HIST2H3D, Histone H3 in Bos taurus

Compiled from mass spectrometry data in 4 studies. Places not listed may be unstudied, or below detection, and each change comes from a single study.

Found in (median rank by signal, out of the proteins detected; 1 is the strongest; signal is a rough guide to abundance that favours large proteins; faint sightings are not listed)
• submandibular gland	rank 9 of 3100 (1 study)
• oocytes	rank 29 of 560 (1 study)
• MDBK cells (Bos taurus with Caprine alphaherpesvirus 1)	rank 110 of 3100 (1 study)
• MDBK cells	rank 140 of 3100 (1 study)
• cottage cheese (microbial community with Bos taurus)	rank 410 of 700 (1 study)